# Ozone versus air: lung metabolites in mice (Mus musculus) on plain drinking water (negative ion mode)

Male C57BL/6J mice on plain drinking water breathed 2 ppm ozone or ambient air for three hours. Lungs were collected 24 hours later and profiled by negative-mode LC-MS/MS. Ozone oxidizes lipids and proteins of the airway lining and provokes inflammation and airway hyperresponsiveness.

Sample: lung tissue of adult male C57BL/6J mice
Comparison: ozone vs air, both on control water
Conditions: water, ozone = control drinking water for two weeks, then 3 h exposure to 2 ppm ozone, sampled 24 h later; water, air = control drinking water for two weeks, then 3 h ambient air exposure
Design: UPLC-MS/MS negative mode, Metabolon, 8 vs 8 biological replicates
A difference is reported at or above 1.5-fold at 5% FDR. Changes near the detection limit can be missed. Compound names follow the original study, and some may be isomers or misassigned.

Of 199 compounds compared, 32 were higher and 20 lower in “water, ozone” than in “water, air”.

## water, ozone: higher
p-Cresol glucuronide (tentative)	5.8-fold
3-Methylhistidine	2.8-fold
MG 18:2	2.6-fold
Hexanoylglycine	2.5-fold
Thiamine monophosphate	2.5-fold
N-Oleoyltaurine	2.5-fold
MG 22:6	2.4-fold
MG 20:4	2.4-fold
FA 6:0	2.3-fold
MG 16:1 (tentative)	2.3-fold
LPG 18:1 (tentative)	2.2-fold
MG 18:1	2.2-fold
Benzoic acid	2.1-fold
Indolelactic acid	1.9-fold
MG 20:2	1.9-fold
MG 22:6 (tentative)	1.9-fold
3-Hydroxydodecanoic acid	1.8-fold
MG 15:0	1.8-fold
MG 16:0	1.8-fold
FA 7:0	1.8-fold
FA 19:1	1.7-fold
3-Hydroxydecanoic acid	1.7-fold
MG 17:0	1.7-fold
LPS 18:1	1.7-fold
DHA	1.7-fold
FA 22:1	1.6-fold
FA 17:1	1.6-fold
LPG 18:0	1.6-fold
FA 22:3	1.5-fold
FA 22:5	1.5-fold
MG 20:3	1.5-fold
FA 18:3	1.5-fold

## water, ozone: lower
Hypoxanthine	17-fold
2'-UMP (tentative)	9.8-fold
3'-GMP	6.5-fold
3-(3-Sulfooxyphenyl)propanoic acid	5.8-fold
3'-AMP	5.4-fold
Catechol sulfate	4.1-fold
N2-Methylguanosine	3.7-fold
Tauromuricholic acid	3.4-fold
2-Aminophenol sulfate	3.2-fold
2-Oxindole-3-acetic acid	2.9-fold
3'-UMP	2.9-fold
Inosine	2.9-fold
Guanosine	2.4-fold
Taurocholic acid	2.2-fold
Equol sulfate	1.8-fold
Ergothioneine	1.8-fold
N-Acetyltaurine	1.6-fold
LPE P-18:0 (tentative)	1.6-fold
Anserine	1.6-fold
Methionine sulfoxide	1.6-fold

Monoacylglycerols and several free fatty acids rise after ozone, which may reflect increased lipid hydrolysis. Hypoxanthine and the 3'-ribonucleotides fall sharply. Sulfated compounds partly derived from gut bacteria, such as catechol sulfate, equol sulfate and 3-(3-sulfooxyphenyl)propanoic acid, are also lower; lung holds blood, so circulating metabolites may contribute to these changes.